A0A3Q7HKF5 Cytochrome b5 heme-binding domain-containing protein in Solanum lycopersicum

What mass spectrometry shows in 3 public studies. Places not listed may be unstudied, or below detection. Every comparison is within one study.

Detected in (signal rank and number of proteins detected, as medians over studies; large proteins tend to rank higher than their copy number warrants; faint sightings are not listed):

- stamen; rank 1300 of 2100 (1 study)
- leaf; rank 1400 of 2100 (1 study)

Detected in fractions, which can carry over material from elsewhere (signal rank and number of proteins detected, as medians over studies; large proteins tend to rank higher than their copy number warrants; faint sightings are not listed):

- phloem exudate; rank 290 of 1900 (1 study)